Psma1 – Proteasome subunit alpha type-1 in Mus musculus (entries 1 to 273 of 547)

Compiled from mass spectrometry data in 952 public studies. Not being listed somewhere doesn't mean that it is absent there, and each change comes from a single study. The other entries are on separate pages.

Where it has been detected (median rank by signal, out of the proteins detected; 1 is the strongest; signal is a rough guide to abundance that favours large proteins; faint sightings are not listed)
cortico-hippocampal neurons; rank 98 of 3800 (1 study)
hepatoma cells; rank 180 of 8600 (1 study)
activated splenocytes; rank 140 of 5000 (1 study)
IMG microglial cells; rank 190 of 7700 (2 studies, 150 to 230)
leukemia stem cells; rank 170 of 6100 (2 studies, 150 to 200)
RAW264.7 cells (Mus musculus with Streptococcus suis); rank 130 of 2800 (1 study)
γδT17 cells; rank 200 of 6100 (1 study)
tenocytes; rank 200 of 6200 (1 study)
MEF cells; rank 180 of 5100 (1 study)
inhibitory forebrain neurons; rank 160 of 3800 (1 study)
distal colon; rank 210 of 6000 (1 study)
colon (Mus musculus with Citrobacter rodentium); rank 190 of 4700 (1 study)
adipose tissue; rank 230 of 6500 (1 study)
BMA3.1A7 cells; rank 210 of 5500 (1 study)
thymus; rank 260 of 7800 (3 studies, 160 to 270)
embryonic cerebral cortex; rank 230 of 6200 (2 studies, 200 to 260)
cortical thymic epithelial cells; rank 160 of 2900 (1 study)
immortalized macrophages; rank 170 of 3400 (2 studies, 74 to 280)
sperm; rank 200 of 4200 (3 studies, 160 to 380)
spleen T cells; rank 170 of 3300 (1 study)
proximal colon; rank 240 of 5900 (1 study)
BV-2 cells; rank 240 of 6000 (5 studies, 170 to 310)
round spermatids; rank 250 of 6100 (2 studies, 200 to 300)
blood progenitor cells; rank 300 of 8300 (1 study)
Hoxb8-FL cells; rank 170 of 2600 (1 study)
AML cells; rank 250 of 5600 (1 study)
ovary; rank 280 of 6900 (2 studies, 140 to 420)
spinal cord macrophages; rank 310 of 8400 (1 study)
CD8+ T cells; rank 270 of 6500 (15 studies, middle half 190 to 320)
paw skin; rank 280 of 6900 (2 studies, 220 to 340)
Th2 cells; rank 280 of 7200 (2 studies, 85 to 480)
naive CD4+ T cells; rank 200 of 3500 (4 studies, 140 to 280)
CGR8 cells; rank 270 of 6000 (1 study)
neuroblastoma tumor; rank 310 of 8200 (2 studies, 290 to 340)
testis; rank 250 of 5200 (9 studies, middle half 230 to 390)
small cell lung cancer cells; rank 260 of 5700 (1 study)
cancer-associated fibroblasts; rank 260 of 5500 (1 study)
CD4+ T cells; rank 280 of 6100 (9 studies, middle half 200 to 440)
cytotoxic T cells; rank 290 of 6600 (5 studies, 240 to 370)
cultured microglia; rank 300 of 7000 (1 study)
kidney glomerulus; rank 340 of 8800 (1 study)
immortalized bone marrow-derived macrophages; rank 240 of 4400 (5 studies, 130 to 290)
blood basophils; rank 220 of 3700 (1 study)
posterior presomitic mesoderm; rank 310 of 7400 (1 study)
somites; rank 320 of 7500 (1 study)
induced regulatory T cells; rank 230 of 3800 (1 study)
marginal zone B cells; rank 260 of 4900 (1 study)
midbrain; rank 270 of 5100 (1 study)
splenic marginal zone B cells; rank 260 of 4900 (1 study)
bone marrow monocytes; rank 240 of 4100 (1 study)
anterior presomitic mesoderm; rank 330 of 7500 (1 study)
E0771 cells; rank 290 of 6000 (1 study)
J774A.1 cells; rank 290 of 5900 (1 study)
lymph node T cells; rank 320 of 7000 (1 study)
cortical cultures (Mus musculus with Human alphaherpesvirus 1); rank 240 of 4100 (1 study)
neocortex; rank 270 of 5100 (1 study)
pancreatic epithelial cells; rank 280 of 5400 (1 study)
LM3 cells; rank 290 of 5800 (1 study)
preosteoclasts; rank 290 of 5600 (1 study)
spleen; rank 300 of 6100 (13 studies, middle half 220 to 410)
T-cell blasts; rank 260 of 4100 (1 study)
B cells; rank 310 of 6000 (3 studies, 210 to 540)
bone marrow inflammatory monocytes; rank 330 of 6700 (1 study)
mIMCD-3 cells; rank 290 of 5100 (2 studies, 240 to 340)
epididymal white adipose tissue; rank 280 of 4800 (5 studies, 120 to 570)
natural killer cells; rank 270 of 4600 (2 studies, 250 to 300)
Th17 cells; rank 280 of 4600 (2 studies)
neural progenitor cells; rank 200 of 2400 (3 studies, 180 to 740)
small intestine; rank 320 of 6000 (2 studies, 240 to 400)
spermatocytes; rank 350 of 7000 (1 study)
head; rank 320 of 5800 (1 study)
C2C12 cells; rank 330 of 6100 (2 studies, 220 to 430)
pancreatic cancer organoids; rank 300 of 5100 (1 study)
C2C12 myotubes; rank 260 of 3700 (4 studies, 160 to 880)
spinal cord neural stem cells; rank 320 of 5400 (1 study)
MutuDC cells; rank 350 of 6400 (1 study)
Neuro-2a cells; rank 320 of 5200 (4 studies, 250 to 400)
lung adenocarcinoma cells; rank 330 of 5500 (1 study)
gastruloids; rank 310 of 5000 (1 study)
NIH-3T3 cells; rank 290 of 4300 (9 studies, middle half 260 to 410)
Ba/F3 cells; rank 310 of 4900 (3 studies, 250 to 360)
GT1-7 cells; rank 270 of 3700 (1 study)
naive CD8+ T cells; rank 310 of 4700 (2 studies, 240 to 380)
forearm bone; rank 360 of 6400 (1 study)
CLU177 cells; rank 290 of 4100 (1 study)
mammary tumor cells; rank 240 of 2800 (2 studies, 210 to 270)
bEnd.3 cells; rank 330 of 5300 (2 studies, 310 to 360)
saliva; rank 240 of 2700 (1 study)
iKras PDAC cells; rank 330 of 5100 (1 study)
peripheral nerve; rank 250 of 2900 (1 study)
dorsal root ganglion; rank 420 of 7900 (3 studies, 310 to 1100)
spleen B cells; rank 360 of 5900 (2 studies, 330 to 400)
lung neutrophils; rank 300 of 4000 (2 studies, 230 to 370)
RAW264.7 cells; rank 300 of 3800 (6 studies, 220 to 830)
hippocampal neurons; rank 420 of 7300 (2 studies, 300 to 530)
microglia; rank 360 of 5600 (10 studies, middle half 280 to 580)
hematopoietic progenitor cells; rank 400 of 6600 (1 study)
T cells; rank 350 of 5100 (4 studies, 160 to 760)
colonic mucus; rank 190 of 1500 (1 study)
late 2-cell embryo; rank 360 of 5200 (2 studies, 340 to 390)
spermatogonia; rank 390 of 5900 (2 studies, 270 to 510)
NCU10K cells; rank 300 of 3600 (1 study)
pancreatic cancer cells; rank 430 of 7100 (1 study)
granulosa cells; rank 290 of 3200 (1 study)
lens; rank 290 of 3100 (2 studies, 280 to 290)
activated B cells; rank 460 of 7800 (2 studies, 270 to 640)
cortical neurons; rank 360 of 4900 (9 studies, middle half 330 to 610)
pelvis; rank 410 of 6100 (1 study)
stomach; rank 460 of 7700 (3 studies, 340 to 840)
intestine; rank 420 of 6000 (4 studies, 130 to 720)
jejunum; rank 360 of 4500 (4 studies, 150 to 390)
RIL-175 cells; rank 230 of 1900 (1 study)
blastocyst; rank 350 of 4200 (5 studies, 270 to 670)
bone marrow-derived macrophages; rank 320 of 3600 (13 studies, middle half 310 to 470)
late 1-cell embryo; rank 400 of 5200 (2 studies, 350 to 440)
kidney medullary cells; rank 360 of 4200 (1 study)
lens fiber cells; rank 260 of 2300 (1 study)
intestinal epithelial cells; rank 470 of 7300 (1 study)
primary myoblasts; rank 400 of 5000 (2 studies, 360 to 430)
bone marrow pro/pre-B cells; rank 360 of 4200 (1 study)
preCFU-E bone marrow progenitors; rank 370 of 4400 (1 study)
calvaria; rank 380 of 4600 (1 study)
neural stem cells; rank 340 of 3600 (4 studies, 240 to 380)
rectus femoris muscle; rank 290 of 2700 (1 study)
pericytes; rank 400 of 5000 (1 study)
cortical cultures; rank 300 of 2700 (2 studies, 240 to 350)
liver sinusoidal endothelial cells; rank 460 of 6500 (1 study)
retinal progenitor cells; rank 400 of 4700 (1 study)
preMegE bone marrow progenitors; rank 380 of 4200 (1 study)
MPC3 cells; rank 300 of 2500 (1 study)
AML12 cells; rank 370 of 4100 (3 studies, 360 to 540)
embryonic fibroblasts; rank 410 of 4800 (26 studies, middle half 290 to 590)
embryonic stem cells; rank 420 of 4900 (26 studies, middle half 380 to 510)
synovial fluid; rank 260 of 2000 (1 study)
peritoneal macrophages; rank 490 of 6800 (1 study)
pluripotent stem cells; rank 500 of 7000 (1 study)
gonadal adipose tissue; rank 480 of 6400 (1 study)
bone marrow neutrophils; rank 370 of 3700 (4 studies, 110 to 620)
lung; rank 430 of 5000 (22 studies, middle half 330 to 540)
tail tendon; rank 300 of 2300 (1 study)
olfactory bulb; rank 370 of 3600 (3 studies, 250 to 910)
primary neurons; rank 440 of 5000 (2 studies, 430 to 440)
LLC cells; rank 460 of 5500 (1 study)
macrophages; rank 460 of 5500 (2 studies, 430 to 480)
kidney abscess (Mus musculus with Staphylococcus aureus); rank 280 of 2100 (1 study)
frontal cortex; rank 410 of 4200 (3 studies, 260 to 620)
osteoclasts; rank 370 of 3400 (1 study)
Hepa 1-6 cells; rank 490 of 6100 (2 studies, 460 to 530)
cultured hippocampal neurons; rank 420 of 4400 (1 study)
gonadal white adipocytes; rank 550 of 7600 (1 study)
colon crypt stem cells; rank 250 of 1600 (1 study)
pancreatic islets; rank 480 of 5700 (6 studies, 320 to 790)
large intestine; rank 540 of 7300 (1 study)
bone marrow-derived dendritic cells (Mus musculus with Murine coronavirus); rank 320 of 2600 (1 study)
reticulocytes; rank 290 of 2000 (1 study)
right atrium; rank 480 of 5500 (2 studies, 450 to 500)
alveolar type 2 cells; rank 400 of 3700 (1 study)
NSC-34 cells; rank 520 of 6300 (1 study)
cortical neurons (Mus musculus with West Nile virus); rank 450 of 4800 (1 study)
skin fibroblasts; rank 480 of 5400 (1 study)
monocytic MDSCs; rank 280 of 1900 (1 study)
colon; rank 380 of 3300 (12 studies, middle half 350 to 440)
Y1 cells; rank 380 of 3400 (1 study)
fetal liver HSPCs; rank 400 of 3800 (1 study)
fibroblasts; rank 530 of 6400 (2 studies, 520 to 540)
muscle; rank 390 of 3500 (3 studies, 380 to 440)
Pfa1 cells; rank 420 of 4100 (1 study)
LSK hematopoietic stem and progenitor cells; rank 260 of 1500 (1 study)
splenic red pulp macrophages; rank 540 of 6400 (1 study)
lung tumor; rank 470 of 5000 (2 studies, 410 to 530)
bone marrow-derived dendritic cells; rank 360 of 2900 (2 studies, 350 to 370)
activated T cells; rank 320 of 2300 (1 study)
tear fluid; rank 240 of 1300 (2 studies, 82 to 400)
visceral adipose tissue; rank 530 of 6300 (2 studies, 270 to 800)
cardiac outflow tract; rank 530 of 6200 (1 study)
neural retina; rank 530 of 6200 (2 studies, 450 to 610)
colon secretory progenitor cells; rank 230 of 1100 (1 study)
pre-B cells; rank 370 of 3000 (2 studies, 340 to 400)
muscle-tendon junction; rank 400 of 3400 (1 study)
forebrain excitatory neurons; rank 460 of 4700 (1 study)
diaphragm; rank 530 of 6100 (1 study)
left atrium; rank 500 of 5300 (2 studies)
bronchoalveolar lavage fluid; rank 300 of 1900 (2 studies, 250 to 340)
Hoxb8 progenitor cells; rank 480 of 4800 (1 study)
reprogrammed hepatocytes; rank 430 of 3800 (1 study)
blood myeloid cells; rank 540 of 6000 (1 study)
left ventricle; rank 480 of 4700 (6 studies, 140 to 640)
colon absorptive progenitor cells; rank 280 of 1600 (1 study)
MII oocytes; rank 500 of 5200 (3 studies, 360 to 580)
ventral tegmental area; rank 400 of 3200 (1 study)
brainstem; rank 500 of 5000 (2 studies, 440 to 560)
forebrain; rank 490 of 4700 (2 studies, 420 to 560)
skeletal muscle fibers; rank 290 of 1700 (2 studies, 260 to 320)
right ventricle; rank 500 of 4800 (4 studies, 160 to 630)
spinal cord stem cell cultures; rank 500 of 4900 (1 study)
extensor digitorum longus muscle; rank 420 of 3400 (2 studies, 330 to 510)
tendon; rank 440 of 3600 (1 study)
germinal vesicle oocytes; rank 450 of 3800 (2 studies, 170 to 730)
3T3-L1 adipocytes; rank 400 of 3000 (1 study)
embryo; rank 540 of 5400 (2 studies, 420 to 670)
back skin; rank 450 of 3600 (1 study)
subcutaneous white adipose tissue; rank 580 of 6100 (3 studies, 340 to 680)
EpH4 cells; rank 320 of 1800 (1 study)
thoracic aorta; rank 500 of 4400 (2 studies, 450 to 540)
peritoneal mast cells; rank 510 of 4700 (1 study)
hepatocytes; rank 470 of 3900 (5 studies, 290 to 1900)
lung tumor-derived cells; rank 320 of 1800 (1 study)
hippocampus; rank 480 of 4100 (47 studies, middle half 370 to 720)
small intestine epithelium; rank 500 of 4200 (2 studies, 410 to 580)
femur; rank 470 of 3700 (2 studies, 400 to 540)
embryo head; rank 660 of 7400 (1 study)
sciatic nerve; rank 570 of 5500 (6 studies, 390 to 720)
ascites; rank 300 of 1500 (2 studies, 270 to 320)
liver; rank 520 of 4500 (96 studies, middle half 430 to 650)
spinal cord; rank 440 of 3300 (6 studies, 180 to 1000)
striatum; rank 530 of 4700 (11 studies, middle half 470 to 650)
brain endothelial cells; rank 480 of 3700 (6 studies, 280 to 890)
prefrontal cortex; rank 590 of 5600 (4 studies, 420 to 760)
intestinal organoids; rank 530 of 4600 (3 studies, 480 to 630)
skeletal muscle; rank 450 of 3200 (17 studies, middle half 380 to 560)
Hoxb8-derived macrophages; rank 570 of 5100 (2 studies, 490 to 640)
C2C12 myoblasts; rank 330 of 1700 (1 study)
muscle stem cells; rank 610 of 5900 (2 studies, 550 to 670)
splenic CD4+ T cells; rank 330 of 1700 (1 study)
subcutaneous adipose tissue; rank 630 of 6200 (2 studies, 300 to 960)
gastrocnemius muscle; rank 420 of 2700 (7 studies, 150 to 1300)
sublingual gland; rank 500 of 3900 (1 study)
ear dermis; rank 360 of 2000 (1 study)
colon enterocytes; rank 310 of 1500 (1 study)
peritoneal exudate cells; rank 560 of 4700 (1 study)
cornea; rank 260 of 1000 (2 studies, 220 to 300)
B16 cells; rank 620 of 5600 (1 study)
cortical projection neurons; rank 320 of 1400 (1 study)
bone marrow-derived macrophages (Mus musculus with Mycobacterium avium); rank 390 of 2100 (1 study)
dorsal root ganglion macrophages; rank 360 of 1900 (1 study)
back skin dermis; rank 370 of 1900 (1 study)
glomeruli; rank 850 of 9700 (1 study)
podocytes; rank 630 of 5500 (2 studies, 590 to 680)
skin; rank 440 of 2600 (4 studies, 270 to 840)
prostate; rank 480 of 3100 (2 studies, 450 to 500)
cortical GFP-negative cells; rank 540 of 3900 (2 studies, 460 to 630)
abscess interface (Mus musculus with Staphylococcus aureus); rank 410 of 2200 (1 study)
MH22a cells; rank 700 of 6300 (1 study)
alveolar macrophages; rank 570 of 4000 (1 study)
cecum; rank 590 of 4200 (1 study)
soleus muscle; rank 530 of 3500 (8 studies, middle half 360 to 640)
blood plasma; rank 260 of 840 (10 studies, middle half 240 to 400)
forepaw; rank 530 of 3500 (1 study)
retina; rank 500 of 3000 (16 studies, middle half 430 to 570)
colon tuft cells; rank 260 of 830 (1 study)
calvarial osteoblasts; rank 640 of 4800 (1 study)
intestinal crypts; rank 560 of 3800 (2 studies, 350 to 780)
hypothalamus; rank 580 of 3900 (9 studies, middle half 430 to 1100)
cerebral cortex; rank 620 of 4400 (16 studies, middle half 440 to 790)
activated CD4+ T cells; rank 630 of 4600 (2 studies, 540 to 730)
nucleus pulposus; rank 610 of 4300 (1 study)
kidney; rank 650 of 4800 (28 studies, middle half 540 to 720)
mast cells; rank 760 of 6600 (1 study)
pancreas; rank 660 of 4800 (4 studies, 520 to 750)
bone marrow stromal cells; rank 270 of 800 (1 study)
cochlea; rank 340 of 1300 (1 study)
CT26 cells; rank 440 of 2100 (1 study)
kidney tubules; rank 750 of 6100 (2 studies, 630 to 860)
brain; rank 640 of 4400 (46 studies, middle half 460 to 860)
triceps brachii muscle; rank 430 of 2000 (1 study)
MIN6 cells; rank 740 of 5600 (2 studies, 420 to 1100)
seminal vesicle; rank 230 of 560 (1 study)
glomerulus; rank 640 of 4200 (5 studies, 260 to 770)
aorta; rank 520 of 2800 (6 studies, 370 to 770)
cortex; rank 500 of 2500 (5 studies, 180 to 600)
lineage-negative bone marrow cells; rank 630 of 4000 (1 study)
brown adipose tissue; rank 620 of 3800 (12 studies, middle half 540 to 690)
kidney (Mus musculus with Mouse kidney parvovirus); rank 460 of 2100 (1 study)